RpL31 Large ribosomal subunit protein eL31, Drosophila melanogaster [Q9V597]

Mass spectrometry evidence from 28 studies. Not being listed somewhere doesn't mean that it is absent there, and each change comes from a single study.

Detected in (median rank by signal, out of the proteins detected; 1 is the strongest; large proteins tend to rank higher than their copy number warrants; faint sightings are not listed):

- testis  rank 220 of 5700 (1 study)
- embryo  rank 120 of 1600 (1 study)
- larva  rank 260 of 5100 (2 studies, 190 to 330)
- S2 cells  rank 130 of 1400 (1 study)
- S2 cells (Drosophila melanogaster with Cricket paralysis virus)  rank 110 of 750 (2 studies, 62 to 150)
- flight muscle  rank 200 of 2200 (1 study)
- male accessory gland  rank 180 of 1500 (1 study)
- head  rank 320 of 4600 (4 studies, 160 to 640)
- prepupa  rank 510 of 6900 (1 study)
- whole body  rank 380 of 3100 (3 studies, 250 to 380)
- S2R+ cells  rank 640 of 4200 (1 study)
- midgut  rank 460 of 1900 (2 studies, 390 to 540)
- female reproductive tract  rank 580 of 1700 (1 study)
- preblastoderm embryo extract  rank 1700 of 2500 (1 study)

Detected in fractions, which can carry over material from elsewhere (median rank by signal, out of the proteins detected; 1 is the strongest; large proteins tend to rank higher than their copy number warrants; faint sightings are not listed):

- embryo, nucleus  rank 25 of 3600 (1 study)
- L2-4 cells, chromatin  rank 43 of 3400 (1 study)
- L2-4 cells, final pellet  rank 48 of 3300 (1 study)
- L2-4 cells, membranes  rank 63 of 3900 (1 study)
- L2-4 cells, cytoplasm  rank 62 of 3300 (1 study)
- Kc167 cells, nucleus  rank 76 of 3600 (1 study)
- L2-4 cells, soluble nuclear extract  rank 90 of 3800 (1 study)
- S2 cells, lipid droplets  rank 120 of 4100 (1 study)
- embryo, nuclear matrix  rank 180 of 1300 (1 study)
- ovarian somatic cells, chromatin  rank 180 of 690 (1 study)
- brain, mitochondria  rank 400 of 2000 (1 study)

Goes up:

- midguts of w1118 Drosophila melanogaster animals; 0 h RPF vs -4 h RPF: 1.6x (n=4)

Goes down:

- fat body of third instar Drosophila melanogaster larvae; POLγ exonuclease-deficient mtDNA mutator vs tamas wild-type control: 1.6x (n=4)
- dissected guts of adult female Drosophila melanogaster; P. entomophila infection (16 h) vs uninfected: 1.6x (n=5)

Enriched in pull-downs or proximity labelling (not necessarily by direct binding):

- anti-protein A pull-downs from cryo-milled Drosophila melanogaster embryos; NTAP-Ph pull-down vs mock pull-down: 3.1x (n=3)
- NeutrAvidin pull-downs of biotinylated proteins from fat body of Drosophila melanogaster larvae 0 h after wing imaginal disc ablation; Golgi Mgat2-TurboID vs cytosolic V5-TurboID labeling: 2.1x (n=3)
- NeutrAvidin pull-downs of biotinylated proteins from fat body of Drosophila melanogaster larvae 0 h after wing imaginal disc ablation; ER BirA*G3-ER vs cytosolic V5-TurboID labeling: 2.2x (n=3)